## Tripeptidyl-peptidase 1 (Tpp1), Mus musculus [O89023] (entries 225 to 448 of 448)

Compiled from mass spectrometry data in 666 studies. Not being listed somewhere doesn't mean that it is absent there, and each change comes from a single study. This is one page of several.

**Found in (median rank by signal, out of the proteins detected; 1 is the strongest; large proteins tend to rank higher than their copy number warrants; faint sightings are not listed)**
- muscle-tendon junction; rank 2100 of 3400 (1 study)
- muscle; rank 2200 of 3500 (2 studies, 2000 to 2300)
- AML12 cells; rank 2300 of 4100 (3 studies, 1800 to 3400)
- KPK cells; rank 2200 of 3700 (1 study)
- cytotoxic T cells; rank 3000 of 6600 (5 studies, 2100 to 4500)
- activated splenocytes; rank 2600 of 5000 (1 study)
- sublingual gland; rank 2300 of 3900 (1 study)
- LLC cells; rank 2800 of 5500 (1 study)
- cortical astrocytes; rank 3000 of 6500 (1 study)
- embryonic cerebral cortex; rank 2900 of 6200 (2 studies, 1900 to 4000)
- colon (Mus musculus with Citrobacter rodentium); rank 2600 of 4700 (1 study)
- neural stem cells; rank 3000 of 6500 (2 studies, 1200 to 4900)
- MEF cells; rank 2700 of 5100 (1 study)
- nucleus pulposus; rank 2500 of 4300 (1 study)
- colon epithelial cells; rank 2600 of 4700 (4 studies, 1500 to 4000)
- hematopoietic progenitor cells; rank 3100 of 6600 (1 study)
- naive CD8+ T cells; rank 2700 of 4700 (2 studies, 2500 to 2900)
- calvaria; rank 2700 of 4600 (1 study)
- submandibular gland; rank 2500 of 3900 (1 study)
- embryonic stem cells; rank 3000 of 5500 (16 studies, middle half 2500 to 3200)
- alveolar type 2 cells; rank 2500 of 3700 (1 study)
- activated B cells; rank 3600 of 7800 (2 studies, 3100 to 4200)
- hippocampal graft (Homo sapiens with Mus musculus); rank 3700 of 7600 (1 study)
- hepatoma cells; rank 4000 of 8600 (1 study)
- colon epithelium (Mus musculus with Citrobacter rodentium); rank 3400 of 6300 (1 study)
- Hoxb8 progenitor cells; rank 3000 of 4800 (1 study)
- posterior presomitic mesoderm; rank 3700 of 7400 (1 study)
- embryo; rank 3500 of 5700 (1 study)
- B16-F10 cells; rank 4000 of 7400 (1 study)
- N9 microglia; rank 3700 of 6300 (1 study)
- gastruloids; rank 3300 of 5000 (1 study)
- cardiac outflow tract; rank 3700 of 6200 (1 study)
- anterior presomitic mesoderm; rank 4100 of 7500 (1 study)
- marginal zone B cells; rank 3300 of 4900 (1 study)
- B cells; rank 3900 of 6800 (2 studies, 3500 to 4200)
- splenic marginal zone B cells; rank 3300 of 4900 (1 study)
- blood progenitor cells; rank 4300 of 8300 (1 study)
- E0771 cells; rank 3800 of 6000 (1 study)
- somites; rank 4300 of 7500 (1 study)
- ML-1 cells; rank 4200 of 7100 (1 study)
- embryo head; rank 4300 of 7400 (1 study)
- diaphragm; rank 4000 of 6100 (1 study)
- round spermatids; rank 4000 of 6100 (2 studies, 3100 to 4800)
- spleen B cells; rank 4000 of 5900 (2 studies, 3600 to 4300)
- MutuDC cells; rank 4200 of 6400 (1 study)
- NSC-34 cells; rank 4200 of 6300 (1 study)
- Th2 cells; rank 4500 of 7100 (1 study)
- lymph node T cells; rank 4600 of 7000 (1 study)
- MH22a cells; rank 4400 of 6300 (1 study)
- spermatogonia; rank 4800 of 7300 (1 study)

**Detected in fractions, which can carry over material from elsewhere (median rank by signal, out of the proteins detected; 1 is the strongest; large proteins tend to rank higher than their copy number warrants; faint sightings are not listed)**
- kidney, nuclear extract; rank 150 of 7200 (1 study)
- 8661 pancreatic cancer cells, culture medium; rank 110 of 2600 (1 study)
- 9091 pancreatic cancer cells, culture medium; rank 170 of 2700 (1 study)
- brain endothelial cells, culture medium; rank 160 of 2000 (1 study)
- MC38 cells, culture medium; rank 160 of 1800 (1 study)
- dermal fibroblasts, culture medium; rank 89 of 510 (1 study)
- GT1-7 cells, mitochondria; rank 260 of 3400 (1 study)
- GT1-7 cells, light organelle pellet; rank 260 of 3500 (1 study)
- brain, peptide fraction (molecular weight cut-off filtrate); rank 140 of 680 (1 study)
- liver, nuclear extract; rank 460 of 6500 (1 study)
- MC3T3-E1 osteoblasts, extracellular vesicles; rank 150 of 650 (1 study)
- kidney tubular epithelial cells, mitochondria; rank 220 of 1400 (1 study)
- cancer-associated fibroblasts, culture medium; rank 390 of 3400 (1 study)
- bone marrow-derived macrophages, phagosomes; rank 310 of 2100 (1 study)
- embryonic fibroblasts, cell surface; rank 160 of 570 (1 study)
- lung, nuclear extract; rank 620 of 7400 (1 study)
- RAW264.7 cells, culture medium; rank 190 of 680 (1 study)
- liver, mitochondria; rank 380 of 2200 (3 studies, 250 to 420)
- B16-F1 cells, extracellular vesicles; rank 320 of 1500 (1 study)
- brain endothelial cells, extracellular vesicles; rank 610 of 4900 (1 study)
- cortical neurons, membranes; rank 390 of 1900 (1 study)
- heart, membranes; rank 470 of 2700 (1 study)
- reprogrammed hepatocytes, culture medium; rank 370 of 1700 (1 study)
- liver, membranes; rank 550 of 3500 (1 study)
- astrocytes, culture medium; rank 610 of 3400 (1 study)
- cerebral cortex, synaptosomes; rank 970 of 8100 (1 study)
- iKras PDAC cells, RNA-bound proteins (OOPS interface); rank 560 of 2600 (1 study)
- B16-F10 cells, extracellular vesicles; rank 430 of 1500 (1 study)
- kidney, mitochondria; rank 440 of 1600 (1 study)
- RAW264.7 cells, phagosomes; rank 610 of 2800 (1 study)
- B16-F1R2 cells, extracellular vesicles; rank 450 of 1500 (1 study)
- bone marrow, membranes; rank 1100 of 8500 (1 study)
- heart, mitochondria; rank 510 of 1700 (1 study)
- hippocampus, synaptosomes; rank 1100 of 8100 (1 study)
- mesothelial cells, membranes; rank 1000 of 6000 (1 study)
- embryonic fibroblasts, membranes; rank 790 of 3700 (1 study)
- J774 macrophages, light membranes; rank 730 of 3100 (1 study)
- gonadal white adipocytes, culture medium; rank 1100 of 6900 (1 study)
- small intestinal epithelial cells, cytosol; rank 960 of 4900 (1 study)
- kidney, extracted fraction; rank 660 of 2300 (1 study)
- striatum, synaptosomes; rank 1300 of 7800 (1 study)
- brain, mitochondria; rank 840 of 3100 (1 study)
- small intestinal epithelial cells, membranes; rank 1200 of 6400 (1 study)
- gastrocnemius muscle, soluble fraction; rank 1100 of 4300 (1 study)
- hepatic stellate cells, cytosol; rank 900 of 3100 (1 study)
- brain, extracellular vesicles; rank 1000 of 3700 (1 study)
- hepatic stellate cells, membranes; rank 1100 of 3900 (1 study)
- liver, cytoplasm; rank 1500 of 6600 (1 study)
- brown adipose tissue, mitochondria; rank 1200 of 4300 (1 study)
- bone marrow, cytoplasm; rank 1800 of 8000 (1 study)
- hippocampus, cytosol; rank 1800 of 7800 (1 study)
- cerebral cortex, cytosol; rank 2000 of 8200 (1 study)

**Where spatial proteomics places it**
- lysosome; kidney, liver, E14TG2a cells

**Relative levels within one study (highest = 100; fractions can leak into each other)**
- podocytes 100, mesangial cells 81, glomerular endothelial cells 26
- liver 100, kidney 69, brain 47
- lung 100, kidney 40, spleen 14, thymus 10
- microglia 100, cultured microglia 50, BV-2 cells 18
- liver 100, kidney 91, brain 40
- gonadal adipose tissue 100, liver 80, spleen 75, subcutaneous white adipose tissue 65, down to large intestine 23
- dorsal root ganglion 100, dorsal spinal cord 70, paw skin 61, sciatic nerve 41

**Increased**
- angiotensin II infusion vs saline, in aorta segments of adult male Apoe-/- mice: 3x (n=48)
- high-fat diet vs regular chow diet, 3 months, in aorta of Ldlr-deficient mice: 2.2x (n=4)
- high-fat diet vs regular chow diet, 6 months, in aorta of Ldlr-deficient mice: 3x (n=4)
- Compound 27 Elovl1 inhibitor (5 days) vs vehicle, in cytoplasmic fraction of bone marrow cells from INR leukemic mice co-cultured with bone marrow endothelial cells: 2.2x (n=3)
- Compound 27 Elovl1 inhibitor (7 days) vs vehicle, in membrane fraction of bone marrow cells from INR leukemic mice co-cultured with bone marrow endothelial cells: 1.7x (n=3)
- 4 weeks vs 1 week of age, in brain of C57BL/6J mice: 2.1x (n=9)
- Zbed6 knockout vs wild type, in C2C12 mouse myoblast cells: 1.7x
- insulin (10 nM, 6 h) vs untreated, in conditioned serum-free medium of differentiated C2C12 myotubes: 1.8x (n=5)
- 24 h starvation vs untreated, in cultured Kras-driven mouse cancer cells (PMXS vector control line): 1.4x (n=3)
- FOXK1 overexpression vs empty vector, both activated with CD3/CD28 for 24 h, in primary CD4+ T cells from mice transduced with a Foxk1 vector vs primary CD4+ T cells from mice transduced with an empty vector: 1.7x (n=4)
- pexidartinib (PLX3397) microglia depletion vs untreated control, in cerebrospinal fluid of 3-month-old C57BL/6J mice: 1.8x (n=9)
- lysolecithin lesion at 7 dpi vs no injection, in corpus callosum of mice: 2x (n=4)
- lysolecithin lesion at 14 dpi vs no injection, in corpus callosum of mice: 2.2x (n=5)
- Beng50 vs untreated, wild-type cells, in cultured mouse cells with wild-type ZNG1: quantified only in WT Beng50 (n=4)
- CYLD-deficient vs wild-type, day 3 of reprogramming, in mouse embryonic fibroblasts and early iPSC colonies during reprogramming with Yamanaka factors: 1.6x (n=3)
- day 3 vs day 0 of reprogramming, CYLD-deficient, in mouse embryonic fibroblasts and early iPSC colonies during reprogramming with Yamanaka factors: 1.6x (n=3)
- Dmxl1 and Dmxl2 double knockout vs control sgRNA, in conditioned Opti-MEM medium (secretome) of doxycycline-induced Cas9 mouse embryonic fibroblasts: 7.9x (n=5)
- 1.5 mM IMT (48 h) vs untreated control, in mouse embryonic fibroblasts: 1.5x (n=4)
- 8 weeks high-fat diet vs 8 weeks regular chow, in epididymal visceral white adipose tissue of mice: 1.9x (n=5)
- 4 weeks high-fat diet then 4 weeks chow vs 8 weeks regular chow, in epididymal visceral white adipose tissue of mice: 2.2x (n=5)
- 72 h vs 0 h, in mouse embryonic stem cell-derived gastruloids: 1.5x (n=3)
- 96 h vs 0 h, in mouse embryonic stem cell-derived gastruloids: 1.6x (n=3)
- 120 h vs 0 h, in mouse embryonic stem cell-derived gastruloids: 1.6x (n=3)
- 48 h vs 0 h, in mouse embryonic stem cell-derived gastruloids: 1.7x (n=3)
- medium from Atg7 knockout adipocytes vs medium from wild type adipocytes, both on high-fat diet, in medium conditioned for 24 h by gonadal white adipose tissue adipocytes from high-fat-diet-fed mice: 2.2x (n=4)
- aged (24 months) vs young (2 months), in decellularized extracellular matrix of heart tissue from mice: 1.5x (n=3)
- 6-AN/Cys@ZIF-8 (24 h) vs untreated, in mouse Hepa1-6 hepatoma cells: 1.7x (n=4)
- day 4 neutrophils vs day 0 progenitors, control cells, in neutrophils differentiated from mouse Hoxb8 cells for 4 days vs mouse Hoxb8 cell-derived progenitors, before differentiation: 3.4x (n=3)
- Pam3CSK4 priming then transfected Kdo2-lipid A vs untreated, in immortalized bone-marrow-derived macrophages from mice: 1.6x (n=3)
- AEP knockout vs wild type, in kidney lysosomal fractions of mice: 1.9x (n=3)
- unilateral ureteral obstruction vs sham operation, in kidney of adult mice: 2.3x (n=5)
- K6W-Ub transgenic vs wild type, at postnatal day 1, in whole lenses of postnatal day 1 C57BL/6J mice: 1.3x (n=3)
- Apc/Smad4 intestinal cancer cachexia vs wild-type littermates, females, in liver of C57BL/6N-background mice: 1.3x (n=2)
- Fbxl4 knockout vs wild type, in liver of 1-year-old mice: 1.4x (n=3)
- HCC recurrence vs no recurrence, in distant normal liver tissue of mice with hepatocellular carcinoma: 2.5x (n=7)
- bleomycin-induced fibrosis at day 28 vs healthy day 0, in lung tissue of mice: 1.5x (n=4)
- osmotic stress (sucrose 450 mosm/L, 24 h) vs control medium, both mock transfected, in mouse embryonic fibroblast (MEF) cells: 2.8x (n=5)
- osmotic stress (sucrose 450 mosm/L, 24 h) vs control medium, both Bpgm knockdown, in mouse embryonic fibroblast (MEF) cells: 2.7x (n=5)
- Cln3Δex7/8 homozygous vs control, at 3 months of age, in acutely isolated (CD11b MACS) microglia from mice: 1.8x (n=5)
- Cln3Δex7/8 homozygous vs control, at 12 months of age, in acutely isolated (CD11b MACS) microglia from mice: 1.6x (n=4)
- bafilomycin A1 vs mock, in MutuDC dendritic cell line from mouse: 2.1x (n=3)
- valinomycin with oleic acid vs valinomycin alone, in mouse NIH-3T3 fibroblasts: 1.7x (n=3)
- beta-cell Vps41 knockout vs floxed control, in pancreatic islets of female mice: 2.1x (n=3)
- ERK inhibitor (24 h) vs DMSO, in primary myoblasts isolated from mouse gastrocnemius muscle and expanded in culture: 1.8x (n=3)
- rd10 retinal degeneration vs wild type, in retinas of young adult C57BL/6J mice raised in the dark until P28 then in cyclic light: 1.8x (n=6)
- Mov10l1 conditional knockout vs littermate control, in testes of adult mice: 4.3x (n=5)

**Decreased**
- trametinib plus nintedanib (3 days) vs untreated, in secreted proteins in concentrated culture supernatant of mouse 9091 pancreatic cancer cells: 3.4x (n=3)
- trametinib plus nintedanib (7 days) vs untreated, in secreted proteins in concentrated culture supernatant of mouse 9091 pancreatic cancer cells: 4.3x (n=3)
- activated vs naive, in primary B cells from mouse lymph nodes: 1.6x (n=3)
- LPS and IL-4 (24 h) vs naive, in CD19+ B cells sorted from lymph nodes of adult C57BL/6 mice: 1.6x (n=3)
- cold (6 °C) for 7 days vs thermoneutrality (30 °C), in crude mitochondrial fraction from brown adipose tissue of adult mice: quantified only in thermoneutral (n=3)
- CD3/CD28 activation for 24 h vs non-stimulated, empty vector, in primary CD4+ T cells from mice transduced with an empty vector: 2x (n=4)
- CD3/CD28 stimulation for 48 h vs not stimulated, Foxk1 knockout, in CD8+ T cells from wild-type mice: 4.1x (n=4)
- DSS colitis day 10 vs healthy, in decellularized extracellular matrix of colon from mice: 2.7x (n=5)
- wild-type C. rodentium-attached cells (6 dpi) vs uninfected, in EpCAM+ colonic epithelial cells sorted from distal colon of C57BL/6 mice: 2.2x (n=3)
- CRM12 C. rodentium-attached cells (6 dpi) vs uninfected, in EpCAM+ colonic epithelial cells sorted from distal colon of C57BL/6 mice: 2.1x (n=3)
- 24 h of epiblast-like cell induction vs untreated, in mouse embryonic stem cells (E14TG2a) differentiated towards epiblast-like cells: 1.9x (n=4)
- 48 h of epiblast-like cell induction vs untreated, in mouse embryonic stem cells (E14TG2a) differentiated towards epiblast-like cells: 2.1x (n=4)
- 72 h of epiblast-like cell induction vs untreated, in mouse embryonic stem cells (E14TG2a) differentiated towards epiblast-like cells: 3.4x (n=4)
- serum/LIF steady state vs 2iL ground state, in mouse E14Tg2a embryonic stem cells: 1.6x (n=3)
- epiblast-like stem cells (72 h) vs 2iL ground state, in mouse E14Tg2a embryonic stem cells: 1.6x (n=3)
- 2iL to serum/LIF for 3 days vs 2iL, in mouse E14Tg2a embryonic stem cells: 1.7x (n=3)
- LPS (24 h) vs untreated, in wild type cells, in immortalized adult-derived mouse microglial (IMG) cells: 1.9x (n=3)
- LPS (24 h) vs untreated, in Kdm5b knockout cells, in immortalized adult-derived mouse microglial (IMG) cells: 1.8x (n=3)
- LPS (24 h) vs untreated, in immortalized mouse macrophages (wild type): 1.8x (n=3)
- LPS (6 h) vs untreated, in MARCKS knockout cells, in immortalized mouse macrophages with CRISPR MARCKS knockout: 1.9x (n=3)
- LPS (24 h) vs untreated, in MARCKS knockout cells, in immortalized mouse macrophages with CRISPR MARCKS knockout: 1.9x (n=3)
- wild-type Citrobacter rodentium infection vs uninfected, in intestinal epithelial cells isolated from the colon of mice: 1.7x (n=2)
- Mycobacterium tuberculosis infection (MOI 5, 24 h) vs uninfected, in J774.2 mouse macrophage cells: 1.7x (n=3)
- postnatal day 30 vs postnatal day 1, wild type, in whole lenses of postnatal day 30 C57BL/6J mice vs whole lenses of postnatal day 1 C57BL/6J mice: 2.6x (n=3)
- DEN-induced tumor vs saline-treated liver, in mitochondria isolated from liver of adult C3H/HeJ mice: 1.7x (n=8)
- high-fat diet vs chow diet, both vehicle-treated, in liver tissue of adult male C57BL/6N mice on a high-fat diet vs liver tissue of adult male C57BL/6N mice on a chow diet: 1.6x (n=3)
- high-fat diet vs normal chow diet, in liver of adult male C57BL/6J mice: 1.6x (n=2)
- 4 weeks vs 1 week of age, in liver of C57BL/6J mice: 1.7x (n=10)
- 32 °C vs 37 °C, both in 350 mOsm/l medium, in quiescent primary lung fibroblasts from mice, grown to confluence in culture: 1.3x (n=2)
- Neisseria OMVs (50 µg/mL, 24 h) vs PBS, in mouse macrophages in culture: 1.7x (n=3)
- EVs from cytokine-treated cells vs EVs from untreated cells, in small extracellular vesicles secreted by mouse MIN6 beta cells: quantified only in control EVs (n=3)
- 24 h activation with anti-CD3/CD28 vs resting, young mice, in naive CD4+ T cells purified from spleens of mice: 2.1x (n=3)
- BB94 vs DMSO, in conditioned medium of cultured pancreatic cancer cells derived from KPCP mouse tumors: 2.5x (n=3)
- repeated LPS stimulation (LPS-tolerant) vs untreated, in serum-free culture medium (secretome) of mouse RAW264.7 macrophages: 6.5x (n=4)
- repeated LPS stimulation (LPS-tolerant) vs single LPS stimulation, in serum-free culture medium (secretome) of mouse RAW264.7 macrophages: 4.7x (n=4)
- LPS vs untreated, in ROSA control knockout cells, in RAW264.7-Dox-Cas9 mouse macrophage cells with Cas9 induced by doxycycline: 1.7x (n=3)
- Oat knockout vs heterozygous, in retina of Oat mutant mouse line: 1.7x (n=4)
- round spermatids vs late diplotene spermatocytes, in sorted male germ cells from mouse testis: 1.7x (n=3)
- Stat3 S727 mutant vs wild type, in in vitro differentiated Th17 T cells from mouse: 2.5x (n=4)
- exercise training vs sedentary, in triceps muscle of mice: 1.6x (n=5)

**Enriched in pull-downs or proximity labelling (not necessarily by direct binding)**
- light irradiation (100 mA) vs no light, in biotin-labeled proteins enriched from mouse cerebellum after in vivo photo-proximity labeling with GRID2 nanobody Nb381-DBF and labeling reagent 1: 2.1x (n=2)
- 10 µM sterculic acid vs vehicle, both after 100 ng/mL LPS for 24 h, in streptavidin pull-downs of biotin-tetrazine clicked proteins from mouse DC2.4 dendritic cells: 2.1x (n=3)
- LysoTag lysosome IP vs mock IP, wild-type VPS35, in anti-HA pull-downs from immortalized mouse embryonic fibroblasts: 29x (n=6)
- LysoTag lysosome IP vs mock IP, VPS35 D620N, in anti-HA pull-downs from immortalized mouse embryonic fibroblasts: 43x (n=6)
- LysoTag lysosome IP vs mock IP, in anti-HA pull-downs from homozygous VPS35 D620N knock-in mouse embryonic fibroblasts: 8.2x (n=6)
- TurboID pull-down vs general negative control, in TurboID streptavidin pull-downs from mouse embryonic fibroblast cells: 2.1x (n=5)
- TMEM192-3xHA Lyso-IP vs TMEM192-2xFlag control IP, in lysosomal immunoprecipitates from doxycycline-inducible Cas9 mouse embryonic fibroblasts expressing TMEM192 tags: 4.8x (n=4)
- PROX1 pull-down vs IgG control, in chromatin immunoprecipitates from formaldehyde-crosslinked liver of C57BL/6N mice: quantified only in PROX1 (n=4)
- TMEM192-3xHA anti-HA LysoIP vs untagged background, cells without human APOE, in anti-HA lysosome immunoprecipitates from mouse Neuro-2a neuroblastoma cells: 36x (n=3)
- TMEM192-3xHA anti-HA LysoIP vs untagged background, cells expressing human APOE3, in anti-HA lysosome immunoprecipitates from mouse Neuro-2a neuroblastoma cells: 33x (n=3)
- TMEM192-3xHA anti-HA LysoIP vs untagged background, cells expressing human APOE4, in anti-HA lysosome immunoprecipitates from mouse Neuro-2a neuroblastoma cells: 46x (n=3)

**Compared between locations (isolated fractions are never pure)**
- brain capillary fraction vs whole brain lysate, in Mus musculus: 5x higher (n=4)
- isolated brain endothelial cells vs full brain tissue, in Mus musculus: 4.6x higher (n=4)
- GFP-positive interneurons vs GFP-negative cells, both from sham mice, in Mus musculus: 4.5x lower (n=6)
- GFP-positive interneurons vs GFP-negative cells, both sham, in Mus musculus: 2.4x lower (n=6)
- cTECs vs mTECs, in Mus musculus: 1.6x higher (n=3)
- RFP-positive vs reporter-negative cells, in FACS-sorted cells from mouse embryonic stem cell-derived gastruloids: 2.3x higher (n=3)
- kidney vs brain, in Mus musculus: 1.4x higher (n=2)
- kidney vs brain, in Mus musculus: 2.2x higher (n=2)
- kidney vs liver, ZT4, in Mus musculus nuclear extract: 3x higher (n=3)
- kidney vs liver, ZT7, in Mus musculus nuclear extract: 2.1x higher (n=3)
- liver vs brain, in Mus musculus: 2.1x higher (n=2)
- liver vs brain, in Mus musculus: 2.5x higher (n=2)
- lung vs kidney, in Mus musculus: 2.2x higher (n=3)
- mesangial cells vs endothelial cells, in Mus musculus: 2.8x higher (n=5)
- podocytes vs endothelial cells, in Mus musculus: 3.5x higher (n=5)
- outer nuclear layer vs photoreceptor segments, in control mice, in Mus musculus: 3.7x higher (n=6)
- tendon vs central muscle, in soleus muscle of mice, dissected into parts: 2.1x higher (n=4)